# Ndufs2 (NADH dehydrogenase [ubiquinone] iron-sulfur protein 2, mitochondrial), Mus musculus (entries 1 to 263 of 527)

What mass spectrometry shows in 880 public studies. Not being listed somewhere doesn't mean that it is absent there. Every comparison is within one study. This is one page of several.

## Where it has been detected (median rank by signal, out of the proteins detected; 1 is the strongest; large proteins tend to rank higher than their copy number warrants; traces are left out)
- gastric epithelial cells  #82 of 4400 (1 study)
- heart infarct border zone  #76 of 2900 (1 study)
- left ventricle  #120 of 4600 (7 studies, 87 to 240)
- diaphragm  #140 of 6100 (1 study)
- right ventricle  #130 of 4800 (4 studies, 120 to 250)
- left atrium  #140 of 5300 (2 studies, 140 to 150)
- brown adipose tissue  #130 of 3800 (12 studies, middle half 110 to 180)
- right atrium  #160 of 5500 (2 studies, 150 to 180)
- heart  #130 of 3300 (40 studies, middle half 100 to 160)
- skeletal muscle fibers  #87 of 1500 (3 studies, 75 to 91)
- cardiomyocytes  #90 of 1600 (4 studies, 66 to 120)
- heart left ventricle  #130 of 2500 (8 studies, middle half 110 to 220)
- adipose tissue  #230 of 6500 (1 study)
- olfactory bulb  #170 of 3600 (3 studies, 150 to 800)
- quadriceps muscle  #160 of 3100 (3 studies, 140 to 210)
- prefrontal cortex  #230 of 5600 (4 studies, 140 to 640)
- tibialis anterior muscle  #140 of 1900 (4 studies, 130 to 200)
- ventral tegmental area  #180 of 3200 (1 study)
- corpus callosum  #230 of 5100 (2 studies, 160 to 300)
- kidney  #240 of 4800 (28 studies, middle half 220 to 320)
- plantaris muscle  #62 of 300 (1 study)
- hypothalamus  #250 of 5000 (8 studies, middle half 220 to 310)
- colon epithelial cells  #260 of 4700 (5 studies, 190 to 2700)
- cortical cultures  #260 of 4200 (1 study)
- mixed forebrain culture  #230 of 3300 (1 study)
- triceps brachii muscle  #180 of 2000 (1 study)
- extensor digitorum longus muscle  #240 of 3400 (2 studies, 210 to 270)
- colon epithelium (Mus musculus with Citrobacter rodentium)  #330 of 6300 (1 study)
- skeletal muscle  #240 of 3200 (17 studies, middle half 210 to 330)
- cortical cultures (Mus musculus with Human alphaherpesvirus 1)  #280 of 4100 (1 study)
- small intestine epithelium  #290 of 4200 (2 studies, 140 to 450)
- gastrocnemius muscle  #220 of 2300 (8 studies, middle half 180 to 250)
- stomach  #400 of 7700 (3 studies, 310 to 740)
- muscle  #270 of 3500 (3 studies, 160 to 300)
- soleus muscle  #240 of 2700 (9 studies, middle half 170 to 300)
- cerebral cortex  #330 of 4400 (16 studies, middle half 270 to 430)
- hippocampus  #320 of 4100 (48 studies, middle half 250 to 400)
- Purkinje cells  #270 of 2600 (1 study)
- brain  #360 of 4400 (45 studies, middle half 260 to 560)
- thalamus  #390 of 5200 (2 studies, 320 to 460)
- glomeruli  #540 of 9700 (1 study)
- large intestine  #470 of 7300 (1 study)
- gonadal adipose tissue  #440 of 6400 (1 study)
- KP-1 cells  #340 of 3600 (1 study)
- activated CD4+ T cells  #390 of 4600 (2 studies, 370 to 400)
- kidney cortex  #230 of 1700 (1 study)
- neural retina  #470 of 6200 (2 studies, 430 to 510)
- cerebellum  #360 of 3600 (11 studies, middle half 260 to 550)
- intestinal epithelial cells  #520 of 7300 (1 study)
- muscle-tendon junction  #360 of 3400 (1 study)
- hepatocytes  #380 of 3600 (6 studies, 170 to 1800)
- hippocampal neurons  #550 of 7300 (2 studies, 420 to 680)
- frontal cortex  #420 of 4200 (3 studies, 200 to 480)
- brain endothelial cells  #430 of 4300 (5 studies, 270 to 1800)
- kidney glomerulus  #610 of 8800 (1 study)
- astrocytes  #540 of 6800 (2 studies, 300 to 770)
- forebrain excitatory neurons  #450 of 4700 (1 study)
- striatum  #450 of 4700 (11 studies, middle half 330 to 590)
- colon (Mus musculus with Citrobacter rodentium)  #460 of 4700 (1 study)
- kidney (Mus musculus with Mouse kidney parvovirus)  #300 of 2100 (1 study)
- sperm  #440 of 4200 (3 studies, 310 to 510)
- hippocampal graft (Homo sapiens with Mus musculus)  #590 of 7600 (1 study)
- thoracic aorta  #460 of 4400 (2 studies, 240 to 680)
- small intestine  #500 of 5200 (3 studies, 350 to 580)
- cortex  #410 of 3400 (4 studies, 230 to 560)
- brainstem  #410 of 3300 (1 study)
- medial prefrontal cortex  #350 of 2400 (1 study)
- dorsal root ganglion  #650 of 7900 (3 studies, 510 to 680)
- ventral mesencephalon  #280 of 1500 (1 study)
- subcutaneous adipose tissue  #590 of 6200 (2 studies, 570 to 610)
- mini-oocytes  #580 of 6000 (1 study)
- cultured hippocampal neurons  #500 of 4400 (1 study)
- spinal cord  #430 of 3300 (6 studies, 240 to 530)
- cortico-hippocampal neurons  #470 of 3800 (1 study)
- MIN6 cells  #580 of 5600 (2 studies, 340 to 820)
- medial forebrain bundle  #300 of 1500 (1 study)
- proximal colon  #610 of 5900 (1 study)
- distal colon  #620 of 6000 (1 study)
- hippocampal CA pyramidal cell layer  #490 of 3800 (1 study)
- subcutaneous white adipose tissue  #640 of 6100 (3 studies, 440 to 710)
- bone marrow inflammatory monocytes  #680 of 6700 (1 study)
- cardiac outflow tract  #660 of 6200 (1 study)
- liver-recruited macrophages  #570 of 4600 (1 study)
- pancreatic islets  #650 of 5700 (6 studies, 420 to 890)
- dentate gyrus  #540 of 3800 (2 studies, 250 to 830)
- Y1 cells  #520 of 3400 (1 study)
- calvaria  #610 of 4600 (1 study)
- liver  #610 of 4500 (94 studies, middle half 460 to 770)
- intestinal smooth muscle  #280 of 960 (1 study)
- kidney tubules  #720 of 6100 (2 studies, 500 to 940)
- thymus  #820 of 7800 (3 studies, 660 to 940)
- caudate putamen  #360 of 1500 (1 study)
- primary neurons  #660 of 5000 (2 studies, 540 to 790)
- embryonic heart ventricle  #210 of 500 (1 study)
- retina  #520 of 3000 (16 studies, middle half 430 to 690)
- cancer-associated fibroblasts  #700 of 5500 (1 study)
- rectus femoris muscle  #500 of 2700 (1 study)
- motor cortex  #440 of 2100 (1 study)
- jejunum  #650 of 4500 (4 studies, 460 to 780)
- submandibular gland  #600 of 3900 (1 study)
- splenic red pulp macrophages  #790 of 6400 (1 study)
- epididymal white adipose tissue  #690 of 4800 (5 studies, 620 to 1300)
- pelvis  #790 of 6100 (1 study)
- glomerulus  #660 of 4200 (5 studies, 290 to 3000)
- circle of Willis  #640 of 4000 (1 study)
- nucleus accumbens  #420 of 1700 (4 studies, 380 to 2200)
- cortical neurons (Mus musculus with West Nile virus)  #720 of 4800 (1 study)
- forearm bone  #830 of 6400 (1 study)
- N9 microglia  #830 of 6300 (1 study)
- flexor digitorum brevis muscle  #430 of 1700 (1 study)
- neuroblastoma tumor  #960 of 8200 (2 studies, 540 to 1400)
- dentate gyrus granule cell layer  #660 of 3700 (1 study)
- visceral adipose tissue  #860 of 6300 (2 studies, 640 to 1100)
- pancreas  #750 of 4800 (4 studies, 620 to 800)
- microglia  #820 of 5600 (10 studies, middle half 640 to 1100)
- cone photoreceptors  #370 of 1100 (1 study)
- colon  #640 of 3300 (12 studies, middle half 580 to 790)
- cortical GFP-negative cells  #700 of 3900 (2 studies, 670 to 720)
- lymph node fibroblastic reticular cells  #580 of 2800 (1 study)
- mesangial cells  #660 of 3500 (1 study)
- EpH4 cells  #480 of 1800 (1 study)
- naive CD4+ T cells  #690 of 3800 (3 studies, 290 to 1000)
- spleen B cells  #860 of 5900 (2 studies, 790 to 940)
- cecum  #730 of 4200 (1 study)
- osteoclasts  #660 of 3400 (1 study)
- hippocampal slice culture  #480 of 1800 (1 study)
- IMG microglial cells  #1000 of 7700 (2 studies)
- spleen  #910 of 6300 (12 studies, middle half 840 to 1100)
- aorta  #690 of 3600 (5 studies, 570 to 710)
- KPK cells  #700 of 3700 (1 study)
- lung tumor  #820 of 5000 (2 studies, 370 to 1300)
- hematopoietic progenitor cells  #950 of 6600 (1 study)
- hepatoma cells  #1100 of 8600 (1 study)
- spinal cord neural stem cells  #860 of 5400 (1 study)
- intestine  #920 of 6000 (4 studies, 550 to 1500)
- cortical neurons  #860 of 5200 (8 studies, middle half 790 to 1000)
- ovary  #1000 of 6900 (2 studies, 920 to 1100)
- ileum  #750 of 3800 (2 studies, 650 to 840)
- peritoneal macrophages  #1000 of 6800 (1 study)
- spleen T cells  #720 of 3300 (1 study)
- cortical astrocytes  #770 of 3900 (2 studies, 760 to 790)
- cerebral microvessels  #600 of 2300 (1 study)
- neural stem cells  #800 of 4000 (3 studies, 510 to 930)
- somites  #1100 of 7500 (1 study)
- blood progenitor cells  #1200 of 8300 (1 study)
- intestinal organoids  #860 of 4600 (3 studies, 670 to 920)
- primary myoblasts  #920 of 5000 (2 studies, 610 to 1200)
- activated B cells  #1100 of 7800 (2 studies, 910 to 1400)
- aortic root  #660 of 2400 (1 study)
- sciatic nerve  #1100 of 6400 (5 studies, 320 to 1500)
- Hoxb8-derived macrophages  #970 of 5100 (2 studies, 840 to 1100)
- LM3 cells  #1000 of 5800 (1 study)
- suprachiasmatic nucleus  #530 of 1500 (1 study)
- B16-F10 cells  #1200 of 7400 (1 study)
- forebrain  #940 of 4700 (2 studies, 620 to 1300)
- BV-2 cells  #1100 of 6100 (4 studies, 950 to 1500)
- gonadal white adipocytes  #1200 of 7600 (1 study)
- fibroblasts  #1100 of 6400 (2 studies, 860 to 1400)
- spinal cord stem cell cultures  #980 of 4900 (1 study)
- NSC-34 cells  #1100 of 6300 (1 study)
- anterior presomitic mesoderm  #1200 of 7500 (1 study)
- podocytes  #1000 of 5500 (2 studies, 770 to 1300)
- spinal cord macrophages  #1300 of 8400 (1 study)
- T cells  #1000 of 5100 (4 studies, 920 to 2200)
- lung  #1100 of 5700 (19 studies, middle half 930 to 1300)
- primary hepatocytes  #1000 of 4900 (2 studies, 680 to 1300)
- femur  #1100 of 6200 (1 study)
- heart endothelial cells  #420 of 820 (1 study)
- induced regulatory T cells  #900 of 3800 (1 study)
- pluripotent stem cells  #1200 of 7000 (1 study)
- Paneth cells  #1000 of 4600 (1 study)
- back skin  #890 of 3600 (1 study)
- preosteoclasts  #1100 of 5600 (1 study)
- B cells  #1200 of 6000 (3 studies, 770 to 1900)
- posterior presomitic mesoderm  #1300 of 7400 (1 study)
- CD4+ T cells  #1200 of 6100 (9 studies, middle half 1000 to 1700)
- immortalized macrophages  #890 of 3400 (2 studies, 830 to 950)
- MII oocytes  #1100 of 5200 (3 studies, 850 to 1200)
- tendon  #920 of 3600 (1 study)
- round spermatids  #1200 of 6100 (2 studies, 1000 to 1400)
- lineage-negative bone marrow cells  #980 of 4000 (1 study)
- gonadal white adipose tissue  #510 of 1000 (1 study)
- embryo  #1200 of 5400 (2 studies, 1000 to 1300)
- immortalized bone marrow-derived macrophages  #1100 of 5100 (3 studies, 900 to 1500)
- glomerular endothelial cells  #1000 of 4000 (1 study)
- late 2-cell embryo  #1100 of 5200 (2 studies, 880 to 1400)
- marginal zone B cells  #1100 of 4900 (1 study)
- MEF cells  #1100 of 5100 (1 study)
- splenic marginal zone B cells  #1100 of 4900 (1 study)
- C2C12 myotubes  #970 of 3700 (4 studies, 620 to 1200)
- small cell lung cancer cells  #1200 of 5700 (1 study)
- testis  #1200 of 5200 (9 studies, middle half 700 to 1400)
- Paneth cells (Mus musculus with Salmonella enterica)  #1100 of 4600 (1 study)
- naive CD8+ T cells  #1100 of 4700 (2 studies, 910 to 1300)
- bone marrow  #1100 of 4400 (4 studies, 400 to 1400)
- spermatocytes  #1400 of 7000 (1 study)
- late 1-cell embryo  #1200 of 5200 (2 studies, 990 to 1400)
- paw skin  #1400 of 6900 (2 studies, 1200 to 1500)
- trachea  #600 of 1300 (1 study)
- cultured microglia  #1400 of 7000 (1 study)
- intestinal villus  #540 of 1000 (1 study)
- bone marrow pro/pre-B cells  #1100 of 4200 (1 study)
- reprogrammed hepatocytes  #1100 of 3800 (1 study)
- T-cell blasts  #1100 of 4100 (1 study)
- muscle stem cells  #1300 of 5900 (2 studies, 1200 to 1400)
- tail tendon  #820 of 2300 (1 study)
- NCU10K cells  #1000 of 3600 (1 study)
- iKras PDAC cells  #1200 of 5100 (1 study)
- blood myeloid cells  #1400 of 6000 (1 study)
- cytotoxic T cells  #1400 of 6600 (5 studies, 1200 to 1800)
- muscle satellite cells  #910 of 2700 (1 study)
- embryonic cerebral cortex  #1400 of 6200 (2 studies, 1300 to 1500)
- gastruloids  #1300 of 5000 (1 study)
- type II pneumocytes  #720 of 1600 (1 study)
- sublingual gland  #1100 of 3900 (1 study)
- pancreatic epithelial cells  #1300 of 5400 (1 study)
- macrophages  #1300 of 5500 (2 studies, 1200 to 1400)
- head  #1400 of 5800 (1 study)
- Neuro-2a cells  #1500 of 6900 (3 studies, 820 to 1900)
- cortical thymic epithelial cells  #980 of 2900 (1 study)
- cardiac endothelial cells  #840 of 2100 (1 study)
- peritoneal mast cells  #1200 of 4700 (1 study)
- AML12 cells  #1200 of 4100 (3 studies, 1100 to 1800)
- CD8+ T cells  #1500 of 6500 (14 studies, middle half 970 to 1600)
- C2C12 cells  #1400 of 6100 (2 studies)
- pericytes  #1300 of 5000 (1 study)
- alveolar macrophages  #1200 of 4000 (1 study)
- 8-cell embryo  #1100 of 3900 (2 studies, 980 to 1300)
- forepaw  #1100 of 3500 (1 study)
- E0771 cells  #1400 of 6000 (1 study)
- calvarial osteoblasts  #1300 of 4800 (1 study)
- liver endothelial cells  #1200 of 4100 (1 study)
- skin  #950 of 2600 (4 studies, 930 to 1400)
- embryonic fibroblasts  #1300 of 5000 (23 studies, middle half 1100 to 1700)
- natural killer cells  #1300 of 4600 (2 studies, 820 to 1700)
- blastocyst  #1200 of 4200 (5 studies, 750 to 1300)
- 4-cell embryo  #1100 of 3600 (2 studies, 950 to 1300)
- Ba/F3 cells  #1300 of 4900 (3 studies, 1300 to 1500)
- reticulocytes  #850 of 2000 (1 study)
- lymph node T cells  #1600 of 7000 (1 study)
- bone marrow-derived macrophages  #1400 of 5600 (10 studies, middle half 1400 to 1900)
- Th2 cells  #1600 of 7200 (2 studies, 1200 to 2000)
- AML cells  #1400 of 5600 (1 study)
- RAW264.7 cells  #1400 of 5300 (3 studies, 830 to 1500)
- superior mesenteric artery  #960 of 2400 (1 study)
- retinal progenitor cells  #1300 of 4700 (1 study)
- liver sinusoidal endothelial cells  #1600 of 6500 (1 study)
- GT1-7 cells  #1200 of 3700 (1 study)
- kidney medullary cells  #1300 of 4200 (1 study)
- peritoneal exudate cells  #1400 of 4700 (1 study)
- hepatocellular carcinoma tumor  #660 of 1100 (1 study)
- J774A.1 cells  #1500 of 5900 (1 study)
- γδT17 cells  #1600 of 6100 (1 study)
- MH22a cells  #1600 of 6300 (1 study)
- pancreatic cancer cells  #1700 of 7100 (1 study)
- 2-cell embryo  #970 of 2200 (1 study)
- granulosa cells  #1200 of 3200 (1 study)
- prostate  #1200 of 3100 (2 studies, 1100 to 1200)
- 1-cell embryo  #1000 of 2500 (1 study)
- lung fibroblasts  #1800 of 7100 (1 study)
- small mesenteric artery  #690 of 1100 (1 study)
- spermatogonia  #1700 of 5900 (2 studies, 1000 to 2300)
- neocortex  #1600 of 5100 (1 study)